== Plasmodium falciparum PF3D7_0107400 ATP synthase-associated protein, putative [Q8I267] ==

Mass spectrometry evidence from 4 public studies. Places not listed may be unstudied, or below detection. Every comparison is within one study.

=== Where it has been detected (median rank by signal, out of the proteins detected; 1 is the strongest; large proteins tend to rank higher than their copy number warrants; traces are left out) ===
  stage V gametocytes  rank 410 of 2300 (1 study)
  cultured cells  rank 1400 of 3800 (2 studies, 670 to 2100)
  gametocytes  rank 2000 of 4300 (1 study)
  asexual blood stage (Plasmodium falciparum with Homo sapiens)  rank 3000 of 5900 (1 study)

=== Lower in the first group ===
  GD1 knockout vs wild type, day 5, in Plasmodium falciparum gametocytes in cultured human red blood cells: 1.8x (n=5)